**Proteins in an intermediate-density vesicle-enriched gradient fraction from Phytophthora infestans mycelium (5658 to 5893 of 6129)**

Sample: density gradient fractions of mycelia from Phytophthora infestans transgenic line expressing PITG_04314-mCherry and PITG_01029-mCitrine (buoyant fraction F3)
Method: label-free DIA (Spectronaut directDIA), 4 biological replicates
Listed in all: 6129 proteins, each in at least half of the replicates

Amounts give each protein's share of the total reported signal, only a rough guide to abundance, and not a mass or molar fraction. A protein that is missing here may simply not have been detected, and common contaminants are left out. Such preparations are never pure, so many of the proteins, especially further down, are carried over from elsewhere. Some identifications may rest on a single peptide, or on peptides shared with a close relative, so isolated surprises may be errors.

Rank	Symbol	Accession	Description	Share (ppm)	Found in
5658	PITG_00353	transcript=PITG_00353-t26_1	metallophosphoesterase 1, putative	0.37	2/4
5659	PITG_18894	transcript=PITG_18894-t26_1	vacuolar protein sorting-associated protein, putative	0.37	3/4
5660	PITG_13417	transcript=PITG_13417-t26_1	conserved hypothetical protein	0.37	3/4
5661	PITG_13738	transcript=PITG_13738-t26_1	conserved hypothetical protein	0.37	2/4
5662	PITG_17494	transcript=PITG_17494-t26_1	protein kinase	0.37	2/4
5663	PITG_02372	transcript=PITG_02372-t26_1	conserved hypothetical protein	0.37	3/4
5664	PITG_06545	transcript=PITG_06545-t26_1	exonuclease 1, putative	0.36	2/4
5665	PITG_17496	transcript=PITG_17496-t26_1	glycoside hydrolase, putative	0.36	2/4
5666	PITG_07334	transcript=PITG_07334-t26_1	carbohydrate esterase, putative	0.36	3/4
5667	PITG_16467	transcript=PITG_16467-t26_1	hypothetical protein	0.36	2/4
5668	PITG_11107	transcript=PITG_11107-t26_1	conserved hypothetical protein	0.36	3/4
5669	PITG_09748	transcript=PITG_09748-t26_1	CUG-BP- and ETR-3-like factor, putative	0.36	3/4
5670	PITG_17981	transcript=PITG_17981-t26_1	conserved hypothetical protein	0.36	2/4
5671	PITG_15603	transcript=PITG_15603-t26_1	conserved hypothetical protein	0.36	3/4
5672	PITG_09612	transcript=PITG_09612-t26_1	tyrosine phosphatase, putative	0.36	4/4
5673	PITG_14836	transcript=PITG_14836-t26_1	conserved hypothetical protein	0.36	3/4
5674	PITG_14279	transcript=PITG_14279-t26_1	conserved hypothetical protein	0.36	3/4
5675	PITG_10444	transcript=PITG_10444-t26_1	tRNA(Ile)-lysidine synthase, putative	0.36	3/4
5676	PITG_22404	transcript=PITG_22404-t26_1	conserved hypothetical protein	0.36	2/4
5677	PITG_20558	transcript=PITG_20558-t26_1	conserved hypothetical protein	0.36	3/4
5678	PITG_06643	transcript=PITG_06643-t26_1	conserved hypothetical protein	0.35	3/4
5679	PITG_07650	transcript=PITG_07650-t26_1	conserved hypothetical protein	0.35	2/4
5680	PITG_02793	transcript=PITG_02793-t26_1	conserved hypothetical protein	0.35	4/4
5681	PITG_19037	transcript=PITG_19037-t26_1	chromatin structure-remodeling complex subunit snf21-like protein	0.35	3/4
5682	PITG_05170	transcript=PITG_05170-t26_1	serine protease family S09X, putative	0.35	3/4
5683	PITG_02864	transcript=PITG_02864-t26_1	conserved hypothetical protein	0.35	3/4
5684	PITG_04037	transcript=PITG_04037-t26_1	tRNA uridine 5-carboxymethylaminomethyl modification enzyme gidA	0.35	2/4
5685	PITG_04179	transcript=PITG_04179-t26_1	condensin-2 complex subunit H2, putative	0.35	3/4
5686	PITG_00234	transcript=PITG_00234-t26_1	conserved hypothetical protein	0.35	3/4
5687	PITG_02540	transcript=PITG_02540-t26_1	integrator complex subunit, putative	0.34	3/4
5688	PITG_06985	transcript=PITG_06985-t26_1	conserved hypothetical protein	0.34	2/4
5689	PITG_04059	transcript=PITG_04059-t26_1	conserved hypothetical protein	0.34	2/4
5690	PITG_07994	transcript=PITG_07994-t26_1	dicarboxylate/amino acid:cation (Na or H) symporter (DAACS) family protein	0.34	3/4
5691	PITG_12264	transcript=PITG_12264-t26_1	protoheme IX farnesyltransferase, putative	0.34	3/4
5692	PITG_21171	transcript=PITG_21171-t26_1	conserved hypothetical protein	0.34	2/4
5693	PITG_09584	transcript=PITG_09584-t26_1	hypothetical protein	0.34	4/4
5694	PITG_07100	transcript=PITG_07100-t26_1	conserved hypothetical protein	0.33	4/4
5695	PITG_11586	transcript=PITG_11586-t26_1	conserved hypothetical protein	0.33	3/4
5696	PITG_08141	transcript=PITG_08141-t26_1	conserved hypothetical protein	0.33	3/4
5697	PITG_19056	transcript=PITG_19056-t26_1	Cation Diffusion Facilitator (CDF) Family	0.33	3/4
5698	PITG_08083	transcript=PITG_08083-t26_1	conserved hypothetical protein	0.33	3/4
5699	PITG_00025	transcript=PITG_00025-t26_1	conserved hypothetical protein	0.33	3/4
5700	PITG_13624	transcript=PITG_13624-t26_1	conserved hypothetical protein	0.33	2/4
5701	PITG_09845	transcript=PITG_09845-t26_1	conserved hypothetical protein	0.33	3/4
5702	PITG_11444	transcript=PITG_11444-t26_1	conserved hypothetical protein	0.33	2/4
5703	PITG_02801	transcript=PITG_02801-t26_1	conserved hypothetical protein	0.33	2/4
5704	PITG_14812	transcript=PITG_14812-t26_1	conserved hypothetical protein	0.33	2/4
5705	PITG_04970	transcript=PITG_04970-t26_1	conserved hypothetical protein	0.33	3/4
5706	PITG_18442	transcript=PITG_18442-t26_1	conserved hypothetical protein	0.33	3/4
5707	PITG_11184	transcript=PITG_11184-t26_1	conserved hypothetical protein	0.33	2/4
5708	PITG_08822	transcript=PITG_08822-t26_1	conserved hypothetical protein	0.32	3/4
5709	PITG_01231	transcript=PITG_01231-t26_1	conserved hypothetical protein	0.32	3/4
5710	PITG_03273	transcript=PITG_03273-t26_1	conserved hypothetical protein	0.32	3/4
5711	PITG_01792	transcript=PITG_01792-t26_1	conserved hypothetical protein	0.32	2/4
5712	PITG_04276	transcript=PITG_04276-t26_1	RXLR effector family protein, putative	0.32	2/4
5713	PITG_09277	transcript=PITG_09277-t26_1	conserved hypothetical protein	0.32	2/4
5714	PITG_13160	transcript=PITG_13160-t26_1	conserved hypothetical protein	0.32	3/4
5715	PITG_01961	transcript=PITG_01961-t26_1	DCN1-like protein	0.32	3/4
5716	PITG_15655	transcript=PITG_15655-t26_1	conserved hypothetical protein	0.32	3/4
5717	PITG_15978	transcript=PITG_15978-t26_1	conserved hypothetical protein	0.32	3/4
5718	PITG_14720	transcript=PITG_14720-t26_1	aldose 1-epimerase, putative	0.31	2/4
5719	PITG_14178	transcript=PITG_14178-t26_1	conserved hypothetical protein	0.31	2/4
5720	PITG_01440	transcript=PITG_01440-t26_1	conserved hypothetical protein	0.31	3/4
5721	PITG_10558	transcript=PITG_10558-t26_1	conserved hypothetical protein	0.31	2/4
5722	PITG_00143	transcript=PITG_00143-t26_1	nuclear migration protein nudC-like protein	0.31	2/4
5723	PITG_07959	transcript=PITG_07959-t26_1	conserved hypothetical protein	0.31	3/4
5724	PITG_07964	transcript=PITG_07964-t26_1	conserved hypothetical protein	0.31	3/4
5725	PITG_07962	transcript=PITG_07962-t26_1	histone arginine demethylase, putative	0.31	3/4
5726	PITG_12107	transcript=PITG_12107-t26_1	conserved hypothetical protein	0.31	2/4
5727	PITG_05279	transcript=PITG_05279-t26_1	conserved hypothetical protein	0.31	2/4
5728	PITG_03779	transcript=PITG_03779-t26_1	anaphase-promoting complex subunit, putative	0.31	2/4
5729	PITG_08181	transcript=PITG_08181-t26_1	conserved hypothetical protein	0.31	4/4
5730	PITG_14847	transcript=PITG_14847-t26_1	conserved hypothetical protein	0.31	2/4
5731	PITG_04919	transcript=PITG_04919-t26_1	conserved hypothetical protein	0.3	3/4
5732	PITG_13276	transcript=PITG_13276-t26_1	conserved hypothetical protein	0.3	3/4
5733	PITG_18356	transcript=PITG_18356-t26_1	beta-glucan synthesis-associated protein KRE6	0.3	3/4
5734	PITG_12050	transcript=PITG_12050-t26_1	queuine tRNA-ribosyltransferase	0.3	3/4
5735	PITG_11536	transcript=PITG_11536-t26_1	conserved hypothetical protein	0.3	2/4
5736	PITG_02633	transcript=PITG_02633-t26_1	conserved hypothetical protein	0.3	2/4
5737	PITG_13022	transcript=PITG_13022-t26_1	inorganic phosphate transporter, putative	0.3	3/4
5738	PITG_04805	transcript=PITG_04805-t26_1	crinkler (CRN) family protein, putative	0.3	2/4
5739	PITG_10330	transcript=PITG_10330-t26_1	conserved hypothetical protein	0.3	3/4
5740	PITG_07976	transcript=PITG_07976-t26_1	conserved hypothetical protein	0.3	3/4
5741	PITG_03176	transcript=PITG_03176-t26_1	conserved hypothetical protein	0.3	2/4
5742	PITG_03016	transcript=PITG_03016-t26_1	conserved hypothetical protein	0.3	3/4
5743	PITG_03521	transcript=PITG_03521-t26_1	conserved hypothetical protein	0.3	3/4
5744	PITG_03344	transcript=PITG_03344-t26_1	H - or Na -translocating F-type, V-type and A-type ATPase (F-ATPase) Superfamily	0.3	2/4
5745	PITG_02677	transcript=PITG_02677-t26_1	DEAD/DEAH box RNA helicase, putative	0.3	2/4
5746	PITG_13636	transcript=PITG_13636-t26_1	trypsin protease GIP	0.29	3/4
5747	PITG_05075	transcript=PITG_05075-t26_1	conserved hypothetical protein	0.29	2/4
5748	PITG_03830	transcript=PITG_03830-t26_1	3'5'-cyclic nucleotide phosphodiesterase, putative	0.29	2/4
5749	PITG_09989	transcript=PITG_09989-t26_1	conserved hypothetical protein	0.29	3/4
5750	PITG_15058	transcript=PITG_15058-t26_1	transmembrane protein, putative	0.29	3/4
5751	PITG_07199	transcript=PITG_07199-t26_1	conserved hypothetical protein	0.29	3/4
5752	PITG_16364	transcript=PITG_16364-t26_1	conserved hypothetical protein	0.29	3/4
5753	PITG_07791	transcript=PITG_07791-t26_1	conserved hypothetical protein	0.29	3/4
5754	PITG_21351	transcript=PITG_21351-t26_1	conserved hypothetical protein	0.29	2/4
5755	PITG_21075	transcript=PITG_21075-t26_1	conserved hypothetical protein	0.29	3/4
5756	PITG_17165	transcript=PITG_17165-t26_1	peptidyl-prolyl cis-trans isomerase E	0.28	2/4
5757	PITG_03397	transcript=PITG_03397-t26_1	conserved hypothetical protein	0.28	3/4
5758	PITG_02651	transcript=PITG_02651-t26_1	sodium/glucose cotransporter, putative	0.28	3/4
5759	PITG_01002	transcript=PITG_01002-t26_1	protein kinase, putative	0.28	3/4
5760	PITG_08553	transcript=PITG_08553-t26_1	calcium/calmodulin dependent protein kinase, putative	0.28	2/4
5761	PITG_08679	transcript=PITG_08679-t26_1	oxidoreductase family, putative	0.28	2/4
5762	PITG_11022	transcript=PITG_11022-t26_1	hypothetical protein	0.28	3/4
5763	PITG_06923	transcript=PITG_06923-t26_1	conserved hypothetical protein	0.28	3/4
5764	PITG_14484	transcript=PITG_14484-t26_1	conserved hypothetical protein	0.28	2/4
5765	PITG_06148	transcript=PITG_06148-t26_1	conserved hypothetical protein	0.28	3/4
5766	PITG_08733	transcript=PITG_08733-t26_1	conserved hypothetical protein	0.28	2/4
5767	PITG_01252	transcript=PITG_01252-t26_1	conserved hypothetical protein	0.27	3/4
5768	PITG_06702	transcript=PITG_06702-t26_1	conserved hypothetical protein	0.27	3/4
5769	PITG_03944	transcript=PITG_03944-t26_1	conserved hypothetical protein	0.27	2/4
5770	PITG_06394	transcript=PITG_06394-t26_1	conserved hypothetical protein	0.27	3/4
5771	PITG_01152	transcript=PITG_01152-t26_1	conserved hypothetical protein	0.27	2/4
5772	PITG_02503	transcript=PITG_02503-t26_1	FAD synthetase, putative	0.27	2/4
5773	PITG_03569	transcript=PITG_03569-t26_1	conserved hypothetical protein	0.27	2/4
5774	PITG_04844	transcript=PITG_04844-t26_1	folate-Biopterin Transporter (FBT) family	0.26	3/4
5775	PITG_01850	transcript=PITG_01850-t26_1	kinesin-like protein	0.26	3/4
5776	PITG_04181	transcript=PITG_04181-t26_1	conserved hypothetical protein	0.26	3/4
5777	PITG_07852	transcript=PITG_07852-t26_1	conserved hypothetical protein	0.26	3/4
5778	PITG_13462	transcript=PITG_13462-t26_1	carbohydrate-binding protein, putative	0.26	3/4
5779	PITG_00292	transcript=PITG_00292-t26_1	hypothetical protein	0.26	3/4
5780	PITG_06405	transcript=PITG_06405-t26_1	conserved hypothetical protein	0.26	3/4
5781	PITG_22164	transcript=PITG_22164-t26_1	conserved hypothetical protein	0.26	3/4
5782	PITG_12422	transcript=PITG_12422-t26_1	cutinase, putative	0.26	3/4
5783	PITG_10002	transcript=PITG_10002-t26_1	conserved hypothetical protein	0.25	2/4
5784	PITG_03682	transcript=PITG_03682-t26_1	conserved hypothetical protein	0.25	3/4
5785	PITG_13548	transcript=PITG_13548-t26_1	conserved hypothetical protein	0.25	2/4
5786	PITG_08770	transcript=PITG_08770-t26_1	conserved hypothetical protein	0.25	2/4
5787	PITG_07281	transcript=PITG_07281-t26_1	conserved hypothetical protein	0.25	2/4
5788	PITG_10088	transcript=PITG_10088-t26_1	conserved hypothetical protein	0.25	3/4
5789	PITG_09978	transcript=PITG_09978-t26_1	conserved hypothetical protein	0.25	3/4
5790	PITG_02464	transcript=PITG_02464-t26_1	conserved hypothetical protein	0.25	2/4
5791	PITG_04647	transcript=PITG_04647-t26_1	conserved hypothetical protein	0.25	2/4
5792	PITG_14099	transcript=PITG_14099-t26_1	conserved hypothetical protein	0.24	2/4
5793	PITG_05387	transcript=PITG_05387-t26_1	ATP-binding Cassette (ABC) Superfamily	0.24	3/4
5794	PITG_22625	transcript=PITG_22625-t26_1	conserved hypothetical protein	0.24	4/4
5795	PITG_13473	transcript=PITG_13473-t26_1	Major Facilitator Superfamily (MFS)	0.24	2/4
5796	PITG_05653	transcript=PITG_05653-t26_1	protein kinase, putative	0.24	3/4
5797	PITG_03233	transcript=PITG_03233-t26_1	conserved hypothetical protein	0.24	3/4
5798	PITG_02418	transcript=PITG_02418-t26_1	conserved hypothetical protein	0.24	2/4
5799	PITG_21313	transcript=PITG_21313-t26_1	glucokinase, putative	0.24	3/4
5800	PITG_13840	transcript=PITG_13840-t26_1	conserved hypothetical protein	0.24	3/4
5801	PITG_11921	transcript=PITG_11921-t26_1	epoxide hydrolase, putative	0.24	2/4
5802	PITG_02810	transcript=PITG_02810-t26_1	cell division cycle protein 16	0.23	2/4
5803	PITG_22666	transcript=PITG_22666-t26_1	conserved hypothetical protein	0.23	3/4
5804	PITG_14346	transcript=PITG_14346-t26_1	methylenetetrahydrofolate dehydrogenase	0.23	3/4
5805	PITG_17719	transcript=PITG_17719-t26_1	iron-sulfur cluster assembly protein, putative	0.23	2/4
5806	PITG_13617	transcript=PITG_13617-t26_1	caltractin	0.23	3/4
5807	PITG_22103	transcript=PITG_22103-t26_1	triosephosphate isomerase/glyceraldehyde-3-phosphate dehydrogenase, putative	0.23	2/4
5808	PITG_01617	transcript=PITG_01617-t26_1	conserved hypothetical protein	0.23	3/4
5809	PITG_16722	transcript=PITG_16722-t26_1	metalloprotease family M67A, putative	0.23	2/4
5810	PITG_02807	transcript=PITG_02807-t26_1	conserved hypothetical protein	0.23	3/4
5811	PITG_09278	transcript=PITG_09278-t26_1	conserved hypothetical protein	0.23	2/4
5812	PITG_13654	transcript=PITG_13654-t26_1	conserved hypothetical protein	0.23	2/4
5813	PITG_21724	transcript=PITG_21724-t26_1	conserved hypothetical protein	0.23	3/4
5814	PITG_22257	transcript=PITG_22257-t26_1	glutathione S-transferase, putative	0.23	2/4
5815	PITG_15509	transcript=PITG_15509-t26_1	SNF2 family helicase/ATPase and F-box protein, putative	0.23	2/4
5816	PITG_17409	transcript=PITG_17409-t26_1	conserved hypothetical protein	0.23	3/4
5817	PITG_13913	transcript=PITG_13913-t26_1	SUMO protease, putative	0.22	2/4
5818	PITG_17724	transcript=PITG_17724-t26_1	conserved hypothetical protein	0.22	2/4
5819	PITG_15191	transcript=PITG_15191-t26_1	conserved hypothetical protein	0.22	4/4
5820	PITG_01296	transcript=PITG_01296-t26_1	D-Tyr-tRNA(Tyr) deacylase	0.22	2/4
5821	PITG_21183	transcript=PITG_21183-t26_1	conserved hypothetical protein	0.22	4/4
5822	PITG_19712	transcript=PITG_19712-t26_1	conserved hypothetical protein	0.22	3/4
5823	PITG_13283	transcript=PITG_13283-t26_1	ATP-binding Cassette (ABC) superfamily	0.22	2/4
5824	PITG_05368	transcript=PITG_05368-t26_1	conserved hypothetical protein	0.22	2/4
5825	PITG_04878	transcript=PITG_04878-t26_1	cyclin-L1, putative	0.22	3/4
5826	PITG_00310	transcript=PITG_00310-t26_1	sodium-coupled neutral amino acid transporter, putative	0.21	2/4
5827	PITG_04857	transcript=PITG_04857-t26_1	impact-like protein	0.21	3/4
5828	PITG_02178	transcript=PITG_02178-t26_1	conserved hypothetical protein	0.21	2/4
5829	PITG_16375	transcript=PITG_16375-t26_1	conserved hypothetical protein	0.21	2/4
5830	PITG_07250	transcript=PITG_07250-t26_1	conserved hypothetical protein	0.21	3/4
5831	PITG_22924	transcript=PITG_22924-t26_1	conserved hypothetical protein	0.21	3/4
5832	PITG_16214	transcript=PITG_16214-t26_1	inactive ubiquitin carboxyl-terminal hydrolase, putative	0.21	2/4
5833	PITG_00689	transcript=PITG_00689-t26_1	Mitochondrial Carrier (MC) Family	0.21	2/4
5834	PITG_03782	transcript=PITG_03782-t26_1	conserved hypothetical protein	0.21	2/4
5835	PITG_00421	transcript=PITG_00421-t26_1	conserved hypothetical protein	0.21	3/4
5836	PITG_14207	transcript=PITG_14207-t26_1	conserved hypothetical protein	0.21	2/4
5837	PITG_00714	transcript=PITG_00714-t26_1	ankyrin-like protein	0.21	4/4
5838	PITG_12584	transcript=PITG_12584-t26_1	DNA binding protein, putative	0.21	3/4
5839	PITG_11159	transcript=PITG_11159-t26_1	phospholipid-transporting ATPase, putative	0.21	3/4
5840	PITG_19113	transcript=PITG_19113-t26_1	conserved hypothetical protein	0.21	3/4
5841	PITG_08381	transcript=PITG_08381-t26_1	conserved hypothetical protein	0.21	3/4
5842	PITG_09467	transcript=PITG_09467-t26_1	pectin lyase, putative	0.21	3/4
5843	PITG_12551	transcript=PITG_12551-t26_1	elicitin precursor (INF1)	0.2	2/4
5844	PITG_01664	transcript=PITG_01664-t26_1	conserved hypothetical protein	0.2	2/4
5845	PITG_17081	transcript=PITG_17081-t26_1	Voltage-gated Ion Channel (VIC) Superfamily	0.2	3/4
5846	PITG_14632	transcript=PITG_14632-t26_1	conserved hypothetical protein	0.2	2/4
5847	PITG_18050	transcript=PITG_18050-t26_1	conserved hypothetical protein	0.2	2/4
5848	PITG_17996	transcript=PITG_17996-t26_1	conserved hypothetical protein	0.2	4/4
5849	PITG_10042	transcript=PITG_10042-t26_1	conserved hypothetical protein	0.2	2/4
5850	PITG_03499	transcript=PITG_03499-t26_1	phosphopantothenoylcysteine decarboxylase, putative	0.2	3/4
5851	PITG_05010	transcript=PITG_05010-t26_1	conserved hypothetical protein	0.2	2/4
5852	PITG_10014	transcript=PITG_10014-t26_1	conserved hypothetical protein	0.2	3/4
5853	PITG_18335	transcript=PITG_18335-t26_1	glycoside hydrolase, putative	0.2	3/4
5854	PITG_02233	transcript=PITG_02233-t26_1	conserved hypothetical protein	0.19	2/4
5855	PITG_13595	transcript=PITG_13595-t26_1	conserved hypothetical protein	0.19	2/4
5856	PITG_00408	transcript=PITG_00408-t26_1	transmembrane protein, putative	0.19	3/4
5857	PITG_17354	transcript=PITG_17354-t26_1	WD domain-containing protein, putative	0.19	2/4
5858	PITG_08606	transcript=PITG_08606-t26_1	conserved hypothetical protein	0.19	2/4
5859	PITG_09682	transcript=PITG_09682-t26_1	conserved hypothetical protein	0.19	2/4
5860	PITG_05750	transcript=PITG_05750-t26_1	secreted RxLR effector peptide protein, putative	0.19	3/4
5861	PITG_06438	transcript=PITG_06438-t26_1	conserved hypothetical protein	0.19	3/4
5862	PITG_12561	transcript=PITG_12561-t26_1	elicitin INF2A-like protein	0.19	3/4
5863	PITG_12227	transcript=PITG_12227-t26_1	conserved hypothetical protein	0.19	3/4
5864	PITG_13804	transcript=PITG_13804-t26_1	conserved hypothetical protein	0.19	3/4
5865	PITG_14748	transcript=PITG_14748-t26_1	conserved hypothetical protein	0.19	2/4
5866	PITG_18224	transcript=PITG_18224-t26_1	conserved hypothetical protein	0.19	3/4
5867	PITG_07963	transcript=PITG_07963-t26_1	conserved hypothetical protein	0.19	3/4
5868	PITG_02774	transcript=PITG_02774-t26_1	multiple inositol polyphosphate phosphatase, putative	0.19	3/4
5869	PITG_04674	transcript=PITG_04674-t26_1	conserved hypothetical protein	0.19	2/4
5870	PITG_08559	transcript=PITG_08559-t26_1	conserved hypothetical protein	0.19	3/4
5871	PITG_07698	transcript=PITG_07698-t26_1	conserved hypothetical protein	0.19	2/4
5872	PITG_07305	transcript=PITG_07305-t26_1	conserved hypothetical protein	0.19	3/4
5873	PITG_05056	transcript=PITG_05056-t26_1	GTP-binding protein, putative	0.19	3/4
5874	PITG_09273	transcript=PITG_09273-t26_1	AMP deaminase 2	0.19	2/4
5875	PITG_13281	transcript=PITG_13281-t26_1	conserved hypothetical protein	0.19	2/4
5876	PITG_05887	transcript=PITG_05887-t26_1	conserved hypothetical protein	0.19	2/4
5877	PITG_21842	transcript=PITG_21842-t26_1	conserved hypothetical protein	0.18	2/4
5878	PITG_06517	transcript=PITG_06517-t26_1	conserved hypothetical protein	0.18	2/4
5879	PITG_02391	transcript=PITG_02391-t26_1	conserved hypothetical protein	0.18	2/4
5880	PITG_07084	transcript=PITG_07084-t26_1	Major Facilitator Superfamily (MFS)	0.18	2/4
5881	PITG_02552	transcript=PITG_02552-t26_1	conserved hypothetical protein	0.18	3/4
5882	PITG_10288	transcript=PITG_10288-t26_1	conserved hypothetical protein	0.18	2/4
5883	PITG_17350	transcript=PITG_17350-t26_1	conserved hypothetical protein	0.18	3/4
5884	PITG_03011	transcript=PITG_03011-t26_1	F-box protein, putative	0.18	2/4
5885	PITG_00558	transcript=PITG_00558-t26_1	tRNA pseudouridine synthase, putative	0.18	2/4
5886	PITG_09603	transcript=PITG_09603-t26_1	conserved hypothetical protein	0.18	3/4
5887	PITG_18270	transcript=PITG_18270-t26_1	conserved hypothetical protein	0.18	4/4
5888	PITG_09457	transcript=PITG_09457-t26_1	pectin lyase, putative	0.17	3/4
5889	PITG_17080	transcript=PITG_17080-t26_1	Ca2 :Cation Antiporter (CaCA) Family	0.17	3/4
5890	PITG_15920	transcript=PITG_15920-t26_1	conserved hypothetical protein	0.17	2/4
5891	PITG_08955	transcript=PITG_08955-t26_1	GTP cyclohydrolase I	0.17	2/4
5892	PITG_20202	transcript=PITG_20202-t26_1	conserved hypothetical protein	0.17	2/4
5893	PITG_07775	transcript=PITG_07775-t26_1	splicing factor 3B subunit, putative	0.17	2/4